Title: LOC547569, HMA domain-containing protein in Glycine max

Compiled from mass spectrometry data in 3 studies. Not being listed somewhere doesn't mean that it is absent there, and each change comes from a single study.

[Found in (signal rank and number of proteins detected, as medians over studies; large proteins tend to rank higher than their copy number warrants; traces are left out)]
- alternative protein food | no. 1100 of 4300 (1 study)
- seed | no. 1400 of 3500 (1 study)
- leaf | no. 1100 of 1900 (1 study)